ATF2 (Cyclic AMP-dependent transcription factor ATF-2), Gallus gallus [G1K360]

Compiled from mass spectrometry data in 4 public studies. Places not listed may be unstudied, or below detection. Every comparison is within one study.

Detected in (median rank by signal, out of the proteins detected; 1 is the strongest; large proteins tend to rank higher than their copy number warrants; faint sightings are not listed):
• DT40 cells | no. 2500 of 6100 (1 study)
• chondrogenic micromass culture | no. 2600 of 5900 (1 study)
• bursa of Fabricius (Gallus gallus with Reticuloendotheliosis virus) | no. 3200 of 5600 (1 study)

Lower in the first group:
• day 15 vs day 1 of chondrogenic culture [chondrogenic micromass cultures from chicken embryonic limb bud chondroprogenitor cells]: 3-fold (n=3)
• day 6 vs day 1 of chondrogenic culture [chondrogenic micromass cultures from chicken embryonic limb bud chondroprogenitor cells]: 4.1-fold (n=3)

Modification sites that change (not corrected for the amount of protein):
• S94 phosphorylation (G1K360): diapause (cold storage at 16 °C for about a week) vs fresh [chicken embryos (blastoderm)]: 1.5-fold higher (n=3)
• S94 phosphorylation (G1K360): 4 h incubation at 37.8 °C vs diapause [chicken embryos (blastoderm)]: 2-fold lower (n=3)
• T53 phosphorylation (G1K360): diapause (cold storage at 16 °C for about a week) vs fresh [chicken embryos (blastoderm)]: 1.4-fold higher (n=3)
• T53 phosphorylation (G1K360): 4 h incubation at 37.8 °C vs diapause [chicken embryos (blastoderm)]: 2-fold lower (n=3)